Proteus mirabilis glyS (Glycine--tRNA ligase beta subunit)

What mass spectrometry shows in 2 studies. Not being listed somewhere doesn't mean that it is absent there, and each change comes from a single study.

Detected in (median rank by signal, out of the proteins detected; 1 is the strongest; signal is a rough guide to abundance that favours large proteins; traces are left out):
- cultured cells	rank 120 of 1700 (1 study)
- biofilm (Proteus mirabilis with Escherichia coli)	rank 580 of 5300 (1 study)
- biofilm (Proteus mirabilis with Escherichia coli with Enterococcus faecalis)	rank 620 of 5700 (1 study)
- biofilm (Proteus mirabilis with Enterococcus faecalis)	rank 640 of 5000 (1 study)